**snr1 Small ribosomal subunit protein mS47 in Schizosaccharomyces pombe**

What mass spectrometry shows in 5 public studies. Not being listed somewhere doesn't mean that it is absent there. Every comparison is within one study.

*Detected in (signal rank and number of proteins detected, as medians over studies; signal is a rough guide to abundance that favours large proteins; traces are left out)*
- cultured cells: rank 1300 of 2400 (3 studies, 1000 to 1400)

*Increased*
- phosphate-free medium for 12 h vs before starvation — Schizosaccharomyces pombe whole-cell lysates — 1.4x
- phosphate-free medium for 24 h vs before starvation — Schizosaccharomyces pombe whole-cell lysates — 1.7x
- phosphate starvation for 12 h vs phosphate-replete medium — culture medium of Schizosaccharomyces pombe cells grown in defined synthetic medium for 12 h — 4.5x (n=3)